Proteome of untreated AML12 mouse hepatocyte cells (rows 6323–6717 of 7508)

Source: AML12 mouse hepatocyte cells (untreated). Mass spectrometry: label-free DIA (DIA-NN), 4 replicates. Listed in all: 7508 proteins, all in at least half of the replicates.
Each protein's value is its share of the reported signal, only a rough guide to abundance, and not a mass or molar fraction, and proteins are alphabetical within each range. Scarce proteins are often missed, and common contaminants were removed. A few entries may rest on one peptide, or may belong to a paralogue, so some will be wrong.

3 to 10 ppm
Abraxas1 – BRCA1-A complex subunit Abraxas 1
Acmsd – 2-amino-3-carboxymuconate-6-semialdehyde decarboxylase
Acsbg1 – Long-chain-fatty-acid--CoA ligase ACSBG1
Adam23 – Disintegrin and metalloproteinase domain-containing protein 23
Adarb1 – Double-stranded RNA-specific editase 1
Adck5 – Uncharacterized aarF domain-containing protein kinase 5
Adcy9 – Adenylate cyclase type 9
Adh7 – All-trans-retinol dehydrogenase [NAD(+)] ADH7
Ago1 – Protein argonaute-1
Agpat5 – 1-acyl-sn-glycerol-3-phosphate acyltransferase epsilon
Akirin2 – Akirin-2
Akt3 – RAC-gamma serine/threonine-protein kinase
Aktip – AKT-interacting protein
Alas1 – 5-aminolevulinate synthase, non-specific, mitochondrial
Amd2/Amd1 – S-adenosylmethionine decarboxylase proenzyme 2
Ammecr1 – Nuclear protein AMMECR1
Ankmy2 – Ankyrin repeat and MYND domain-containing protein 2
Ankrd11 – Ankyrin repeat domain-containing protein 11
Ankrd27 – Ankyrin repeat domain-containing protein 27
Ankrd44 – Serine/threonine-protein phosphatase 6 regulatory ankyrin repeat subunit B
Ankrd54 – Ankyrin repeat domain-containing protein 54
Ap4b1 – AP-4 complex subunit beta-1
Ap4e1 – AP-4 complex subunit epsilon-1
Ap5b1 – AP-5 complex subunit beta-1
Aplf – Aprataxin and PNK-like factor
Aptx – Aprataxin
Arhgap6 – Rho GTPase-activating protein 6
Arhgef10 – Rho guanine nucleotide exchange factor 10
Arl14ep – ARL14 effector protein
Arsb – Arylsulfatase B
Aspa – Aspartoacylase
Atf7 – Cyclic AMP-dependent transcription factor ATF-7
Atg13 – Autophagy-related protein 13
Atp7b – Copper-transporting ATPase 2
Atr – Serine/threonine-protein kinase ATR
B3galt6 – Beta-1,3-galactosyltransferase 6
Bcl9l – B-cell CLL/lymphoma 9-like protein
Birc2 – Baculoviral IAP repeat-containing protein 2
Bpgm – Bisphosphoglycerate mutase
Brip1 – Fanconi anemia group J protein homolog
Brpf3/Brd1 – Bromodomain and PHD finger-containing protein 3
C1qa – Complement C1q subcomponent subunit A
C2cd2l – Phospholipid transfer protein C2CD2L
Camsap3 – Calmodulin-regulated spectrin-associated protein 3
Cars2 – Probable cysteine--tRNA ligase, mitochondrial
Cblb – E3 ubiquitin-protein ligase CBL-B
Cbx2 – Chromobox protein homolog 2
Ccdc126 – Coiled-coil domain-containing protein 126
Ccdc174 – Coiled-coil domain-containing protein 174
Ccdc59 – Thyroid transcription factor 1-associated protein 26
Cdan1 – Codanin-1
Cdca5 – Sororin
Cdh16 – Cadherin-16
Cdk12 – Cyclin-dependent kinase 12
Cdk17 – Cyclin-dependent kinase 17
Cdk2ap1 – Cyclin-dependent kinase 2-associated protein 1
Cdt1 – DNA replication factor Cdt1
Cebpa – CCAAT/enhancer-binding protein alpha
Cenpb – Major centromere autoantigen B
Cenpc – Centromere protein C
Cep78 – Centrosomal protein of 78 kDa
Cfap418 – Cilia- and flagella-associated protein 418
Chchd1 – Small ribosomal subunit protein mS37
Chchd7 – Coiled-coil-helix-coiled-coil-helix domain-containing protein 7
Chid1 – Chitinase domain-containing protein 1
Chst14 – Carbohydrate sulfotransferase 14
Cir1 – Corepressor interacting with RBPJ 1
Ckb – Creatine kinase B-type
Cldnd1 – Claudin domain-containing protein 1
Clk2 – Dual specificity protein kinase CLK2
Col15a1 – Collagen alpha-1(XV) chain
Cpne8 – Copine-8
Cradd – Death domain-containing protein CRADD
Crtc3 – CREB-regulated transcription coactivator 3
Csgalnact2 – Chondroitin sulfate N-acetylgalactosaminyltransferase 2
Ctbs – Di-N-acetylchitobiase
Ctif – CBP80/20-dependent translation initiation factor
Cwc25 – Pre-mRNA-splicing factor CWC25 homolog
Cyp2c40 – Cytochrome P450 2C40
Cyp2s1 – Cytochrome P450 2S1
D7h11orf16 – Uncharacterized protein C11orf16 homolog
Dab2ip – Disabled homolog 2-interacting protein
Dagla – Diacylglycerol lipase-alpha
Daxx – Death domain-associated protein 6
Dcaf5 – DDB1- and CUL4-associated factor 5
Dcaf6 – DDB1- and CUL4-associated factor 6
Ddx59 – Probable ATP-dependent RNA helicase DDX59
Desi1 – Desumoylating isopeptidase 1
Dgkq – Diacylglycerol kinase theta
Dis3l – DIS3-like exonuclease 1
Dlg5 – Disks large homolog 5
Dlgap2/Dlgap1 – Disks large-associated protein 2
Dnaaf2 – Protein kintoun
Dnajb14 – DnaJ homolog subfamily B member 14
Dnmt3a – DNA (cytosine-5)-methyltransferase 3A
Dock8/Dock7 – Dedicator of cytokinesis protein 8
Dolpp1 – Dolichyldiphosphatase 1
Dop1b – Protein DOP1B
Dpys – Dihydropyrimidinase
Dtnb – Dystrobrevin beta
Dus2 – tRNA-dihydrouridine(20) synthase [NAD(P)+]-like
Dusp12 – Dual specificity protein phosphatase 12
Dyrk1a – Dual specificity tyrosine-phosphorylation-regulated kinase 1A
Edrf1 – Erythroid differentiation-related factor 1
Ehbp1 – EH domain-binding protein 1
Ehhadh – Peroxisomal bifunctional enzyme
Eif4ebp2 – Eukaryotic translation initiation factor 4E-binding protein 2
Ell – RNA polymerase II elongation factor ELL
Eme1 – Structure-specific endonuclease subunit EME1
Epc2 – Enhancer of polycomb homolog 2
Epm2a – Laforin
Espl1 – Separin
Evl – Ena/VASP-like protein
Exosc3 – Exosome complex component RRP40
F8a1 – 40-kDa huntingtin-associated protein
Fam210a – Protein FAM210A
Fam234b – Protein FAM234B
Fbln2 – Fibulin-2
Fbxo2 – F-box only protein 2
Fchsd2 – F-BAR and double SH3 domains protein 2
Fer – Tyrosine-protein kinase Fer
Foxg1 – Forkhead box protein G1
Frmd4a – FERM domain-containing protein 4A
Gabpb2 – GA-binding protein subunit beta-2
Galnt12 – Polypeptide N-acetylgalactosaminyltransferase 12
Gan – Gigaxonin
Ganc – Neutral alpha-glucosidase C
Gfod2 – Glucose-fructose oxidoreductase domain-containing protein 2
Gga3 – ADP-ribosylation factor-binding protein GGA3
Gjb1 – Gap junction beta-1 protein
Gmeb1 – Glucocorticoid modulatory element-binding protein 1
Golt1a – Vesicle transport protein GOT1A
Gpatch1 – G patch domain-containing protein 1
Gstcd – Glutathione S-transferase C-terminal domain-containing protein
Gtpbp3 – 5-taurinomethyluridine-[tRNA] synthase subunit GTPB3, mitochondrial
H2-K1/H2-D1 – H-2 class I histocompatibility antigen, K-B alpha chain
Habp4 – Intracellular hyaluronan-binding protein 4
Haghl – Hydroxyacylglutathione hydrolase-like protein
Haspin – Serine/threonine-protein kinase haspin
Hdac4 – Histone deacetylase 4
Hgfac – Hepatocyte growth factor activator serine protease
Hps3 – BLOC-2 complex member HPS3
Hsf1 – Heat shock factor protein 1
Icmt – Protein-S-isoprenylcysteine O-methyltransferase
Ift122 – Intraflagellar transport protein 122 homolog
Ift172 – Intraflagellar transport protein 172 homolog
Ift46 – Intraflagellar transport protein 46 homolog
Ift52 – Intraflagellar transport protein 52 homolog
Impact – Protein IMPACT
Inava – Innate immunity activator protein
Ing3 – Inhibitor of growth protein 3
Ino80c – INO80 complex subunit C
Insrr – Insulin receptor-related protein
Iqce – IQ domain-containing protein E
Ireb2 – Iron-responsive element-binding protein 2
Itfg2 – KICSTOR complex protein ITFG2
Itgb1bp1 – Integrin beta-1-binding protein 1
Itprip – Inositol 1,4,5-trisphosphate receptor-interacting protein
Jak3 – Tyrosine-protein kinase JAK3
Kansl3 – KAT8 regulatory NSL complex subunit 3
Kctd5 – BTB/POZ domain-containing protein KCTD5
Kdm3a/Kdm3b – Lysine-specific demethylase 3A
Kdm4b – Lysine-specific demethylase 4B
Khnyn – Protein KHNYN
Klhdc7a – Kelch domain-containing protein 7A
Klhl11 – Kelch-like protein 11
Klhl25 – Kelch-like protein 25
Krit1 – Krev interaction trapped protein 1
Kyat1 – Kynurenine--oxoglutarate transaminase 1
Lin37 – Protein lin-37 homolog
Lipt1 – Lipoyl amidotransferase LIPT1, mitochondrial
Lrch4 – Leucine-rich repeat and calponin homology domain-containing protein 4
Lrrc45 – Leucine-rich repeat-containing protein 45
Lsm10 – U7 snRNA-associated Sm-like protein LSm10
Ltbp1 – Latent-transforming growth factor beta-binding protein 1
Lto1 – Protein LTO1 homolog
Lyst – Lysosomal-trafficking regulator
Lztr1 – Leucine-zipper-like transcriptional regulator 1
Madd – MAP kinase-activating death domain protein
Manbal – Protein MANBAL
Map4k2 – Mitogen-activated protein kinase kinase kinase kinase 2
Med11 – Mediator of RNA polymerase II transcription subunit 11
Med6 – Mediator of RNA polymerase II transcription subunit 6
Med9 – Mediator of RNA polymerase II transcription subunit 9
Mettl14 – N(6)-adenosine-methyltransferase non-catalytic subunit METTL14
Mettl17 – Ribosome assembly protein METTL17, mitochondrial
Mettl5 – rRNA N(6)-adenosine-methyltransferase METTL5
Mettl6 – tRNA N(3)-cytidine methyltransferase METTL6
Mga – MAX gene-associated protein
Micos10 – MICOS complex subunit Mic10
Mier1 – Mesoderm induction early response protein 1
Mindy2/Mindy1 – Ubiquitin carboxyl-terminal hydrolase MINDY-2
Mios – GATOR2 complex protein MIOS
Mis12 – Protein MIS12 homolog
Mkrn1 – E3 ubiquitin-protein ligase makorin-1
Mllt3 – Protein AF-9
Mocs2 – Molybdopterin synthase catalytic subunit
Mon1a – Vacuolar fusion protein MON1 homolog A
Mpdz – Multiple PDZ domain protein
Mrpl35 – Large ribosomal subunit protein bL35m
Mrpl51 – Large ribosomal subunit protein mL51
Mtfr1l – Mitochondrial fission regulator 1-like
Mthfs – 5-formyltetrahydrofolate cyclo-ligase
Mtrr – Methionine synthase reductase
Myl9 – Myosin regulatory light polypeptide 9
Naaa – N-acylethanolamine-hydrolyzing acid amidase
Nckipsd – NCK-interacting protein with SH3 domain
Ncoa2 – Nuclear receptor coactivator 2
Ncoa6 – Nuclear receptor coactivator 6
Ndfip1 – NEDD4 family-interacting protein 1
Ndst1 – Bifunctional heparan sulfate N-deacetylase/N-sulfotransferase 1
Nek3 – Serine/threonine-protein kinase Nek3
Nipa1 – Magnesium transporter NIPA1
Nktr – NK-tumor recognition protein
Nostrin – Nostrin
Nr1h4 – Bile acid receptor
Nrbp2 – Nuclear receptor-binding protein 2
Nrde2 – Nuclear exosome regulator NRDE2
Ntpcr – Cancer-related nucleoside-triphosphatase homolog
Nudt16/Nudt16l1 – U8 snoRNA-decapping enzyme
Oit3 – Oncoprotein-induced transcript 3 protein
Osbpl5 – Oxysterol-binding protein-related protein 5
Otud5 – OTU domain-containing protein 5
P4ha3 – Prolyl 4-hydroxylase subunit alpha-3
Pabir1 – P2R1A-PPP2R2A-interacting phosphatase regulator 1
Pagr1a – PAXIP1-associated glutamate-rich protein 1A
Pank1 – Pantothenate kinase 1
Papss2/Papss1 – Bifunctional 3'-phosphoadenosine 5'-phosphosulfate synthase 2
Pars2 – Probable proline--tRNA ligase, mitochondrial
Patz1 – POZ (BTB) and AT hook-containing zinc finger 1
Pbx1 – Pre-B-cell leukemia transcription factor 1
Pde4a/Pde4c – 3',5'-cyclic-AMP phosphodiesterase 4A
Pdss1 – All trans-polyprenyl-diphosphate synthase PDSS1
Pdss2 – All trans-polyprenyl-diphosphate synthase PDSS2
Peli1 – E3 ubiquitin-protein ligase pellino homolog 1
Pex12 – Peroxisome assembly protein 12
Pex39 – Peroxisomal biogenesis factor 39
Phc3/Phc2 – Polyhomeotic-like protein 3
Piezo1 – Piezo-type mechanosensitive ion channel component 1
Pigb – GPI alpha-1,2-mannosyltransferase 3
Pign – GPI ethanolamine phosphate transferase 1
Pip5k1b – Phosphatidylinositol 4-phosphate 5-kinase type-1 beta
Plekha2 – Pleckstrin homology domain-containing family A member 2
Plod2 – Procollagen-lysine,2-oxoglutarate 5-dioxygenase 2
Plpp6 – Polyisoprenoid diphosphate/phosphate phosphohydrolase PLPP6
Pmepa1 – Protein TMEPAI
Pms2 – Mismatch repair endonuclease PMS2
Polr3h – DNA-directed RNA polymerase III subunit RPC8
Pomk – Protein O-mannose kinase
Prkce – Protein kinase C epsilon type
Ptprc – Receptor-type tyrosine-protein phosphatase C
Pxylp1 – 2-phosphoxylose phosphatase 1
Q8R3Y5 – Uncharacterized protein C19orf47 homolog
Qser1 – Glutamine and serine-rich protein 1
R3hcc1 – R3H and coiled-coil domain-containing protein 1
Rad9a – Cell cycle checkpoint control protein RAD9A
Rap1gap – Rap1 GTPase-activating protein 1
Rapgef2 – Rap guanine nucleotide exchange factor 2
Rassf9 – Ras association domain-containing protein 9
Rbm15b – Putative RNA-binding protein 15B
Rgp1 – RAB6A-GEF complex partner protein 2
Rgs12 – Regulator of G-protein signaling 12
Rint1 – RAD50-interacting protein 1
Rlim – E3 ubiquitin-protein ligase RLIM
Rmdn2 – Regulator of microtubule dynamics protein 2
Rnf135 – E3 ubiquitin-protein ligase RNF135
Rnf185 – E3 ubiquitin-protein ligase RNF185
Rnf6 – E3 ubiquitin-protein ligase RNF6
Rnpc3 – RNA-binding region-containing protein 3
Ror1 – Inactive tyrosine-protein kinase transmembrane receptor ROR1
Rpusd3 – Mitochondrial mRNA pseudouridine synthase Rpusd3
Rrm2b – Ribonucleoside-diphosphate reductase subunit M2 B
Rrn3 – RNA polymerase I-specific transcription initiation factor RRN3
Rspry1 – RING finger and SPRY domain-containing protein 1
Rsrc1 – Serine/Arginine-related protein 53
Samd15 – Sterile alpha motif domain-containing protein 15
Sass6 – Spindle assembly abnormal protein 6 homolog
Sav1 – Protein salvador homolog 1
Sdr42e1 – Short-chain dehydrogenase/reductase family 42E member 1
Sec61a2 – Protein transport protein Sec61 subunit alpha isoform 2
Secisbp2l – Selenocysteine insertion sequence-binding protein 2-like
Senp6 – Sentrin-specific protease 6
Senp7 – Sentrin-specific protease 7
Sesn2 – Sestrin-2
Sft2d3 – Vesicle transport protein SFT2C
Sgo1 – Shugoshin 1
Sgo2a – Shugoshin 2A
Sh3rf1 – E3 ubiquitin-protein ligase SH3RF1
Shkbp1 – SH3KBP1-binding protein 1
Shroom4 – Protein Shroom4
Sipa1l1 – Signal-induced proliferation-associated 1-like protein 1
Sirt1 – NAD-dependent protein deacetylase sirtuin-1
Ska2 – SKA complex subunit 2
Slc12a5/Slc12a4 – Solute carrier family 12 member 5
Slc17a5 – Sialin
Slc22a23 – Solute carrier family 22 member 23
Slc27a6 – Long-chain fatty acid transport protein 6
Slc30a1 – Proton-coupled zinc antiporter SLC30A1
Slc35d2 – Nucleotide sugar transporter SLC35D2
Slc35d3 – Solute carrier family 35 member D3
Slc35e1 – Solute carrier family 35 member E1
Slc39a10 – Zinc transporter ZIP10
Slc5a3 – Sodium/myo-inositol cotransporter
Slc7a11 – Cystine/glutamate transporter
Snip1 – Smad nuclear-interacting protein 1
Snrk – SNF-related serine/threonine-protein kinase
Snx10 – Sorting nexin-10
Snx14 – Sorting nexin-14
Snx30 – Sorting nexin-30
Snx32 – Sorting nexin-32
Sos1 – Son of sevenless homolog 1
Sos2/Sos1 – Son of sevenless homolog 2
Spg11 – Spatacsin
Spindoc – Spindlin interactor and repressor of chromatin-binding protein
Srd5a3 – Polyprenal reductase
Srebf2 – Sterol regulatory element-binding protein 2
Stard3 – StAR-related lipid transfer protein 3
Stau2 – Double-stranded RNA-binding protein Staufen homolog 2
Stk11ip – Serine/threonine-protein kinase 11-interacting protein
Stk16 – Serine/threonine-protein kinase 16
Strada – STE20-related kinase adapter protein alpha
Sts – Steryl-sulfatase
Supt7l – STAGA complex 65 subunit gamma
Syne3 – Nesprin-3
Tada3 – Transcriptional adapter 3
Taf5l – TAF5-like RNA polymerase II p300/CBP-associated factor-associated factor 65 kDa subunit 5L
Taf8 – Transcription initiation factor TFIID subunit 8
Tank – TRAF family member-associated NF-kappa-B activator
Taok2 – Serine/threonine-protein kinase TAO2
Tbc1d20 – TBC1 domain family member 20
Tbc1d24 – TBC1 domain family member 24
Tdrd7 – Tudor domain-containing protein 7
Tinf2 – TERF1-interacting nuclear factor 2
Tlk2 – Serine/threonine-protein kinase tousled-like 2
Tmem242 – Transmembrane protein 242
Tmem245 – Transmembrane protein 245
Tmem38b – Trimeric intracellular cation channel type B
Tnfaip8l1 – Tumor necrosis factor alpha-induced protein 8-like protein 1
Traf4 – TNF receptor-associated factor 4
Traf5 – TNF receptor-associated factor 5
Trafd1 – TRAF-type zinc finger domain-containing protein 1
Trappc10 – Trafficking protein particle complex subunit 10
Trim47 – E3 ubiquitin-protein ligase TRIM47
Trmt13 – tRNA:m(4)X modification enzyme TRM13 homolog
Trpm7 – Transient receptor potential cation channel subfamily M member 7
Trub2 – Pseudouridylate synthase TRUB2, mitochondrial
Tsc1 – Hamartin
Tspan4 – Tetraspanin-4
Tspan7 – Tetraspanin-7
Ttc14 – Tetratricopeptide repeat protein 14
Ttc19 – Tetratricopeptide repeat protein 19, mitochondrial
Ttc33 – Tetratricopeptide repeat protein 33
Tti1 – TELO2-interacting protein 1 homolog
Tubb4a – Tubulin beta-4A chain
Tut4 – Terminal uridylyltransferase 4
Txndc11 – Thioredoxin domain-containing protein 11
Tyw3 – tRNA wybutosine-synthesizing protein 3 homolog
Ubac1 – Ubiquitin-associated domain-containing protein 1
Ubash3b – Ubiquitin-associated and SH3 domain-containing protein B
Ube2e3/Ube2e2 – Ubiquitin-conjugating enzyme E2 E3
Ube2w – Ubiquitin-conjugating enzyme E2 W
Ubr7 – Putative E3 ubiquitin-protein ligase UBR7
Uqcc3 – Ubiquinol-cytochrome-c reductase complex assembly factor 3
Urm1 – Ubiquitin-related modifier 1
Usf2 – Upstream stimulatory factor 2
Usp38 – Ubiquitin carboxyl-terminal hydrolase 38
Usp40 – Ubiquitin carboxyl-terminal hydrolase 40
Usp43 – Ubiquitin carboxyl-terminal hydrolase 43
Utp23 – rRNA-processing protein UTP23 homolog
Vamp2 – Vesicle-associated membrane protein 2
Vps13b – Intermembrane lipid transfer protein VPS13B
Wdfy4 – WD repeat- and FYVE domain-containing protein 4
Wdr24 – GATOR2 complex protein WDR24
Wdr35 – WD repeat-containing protein 35
Wdr59 – GATOR2 complex protein WDR59
Xpa – DNA repair protein complementing XP-A cells homolog
Xpr1 – Solute carrier family 53 member 1
Yju2 – Splicing factor YJU2
Zbtb20 – Zinc finger and BTB domain-containing protein 20
Zbtb45 – Zinc finger and BTB domain-containing protein 45
Zbtb7a – Zinc finger and BTB domain-containing protein 7A
Zcrb1 – Zinc finger CCHC-type and RNA-binding motif-containing protein 1
Zeb1 – Zinc finger E-box-binding homeobox 1
Zftraf1 – Zinc finger TRAF-type-containing protein 1
Zgpat – Zinc finger CCCH-type with G patch domain-containing protein
Zmat3 – Zinc finger matrin-type protein 3
Zmym3 – Zinc finger MYM-type protein 3
Znf143 – Zinc finger protein 143
Znf24 – Zinc finger protein 24
Znf385a – Zinc finger protein 385A
Znf516 – Zinc finger protein 516
Znf609 – Zinc finger protein 609
Znf771 – Zinc finger protein 771
Zscan21 – Zinc finger and SCAN domain-containing protein 21
Zscan26 – Zinc finger and SCAN domain-containing protein 26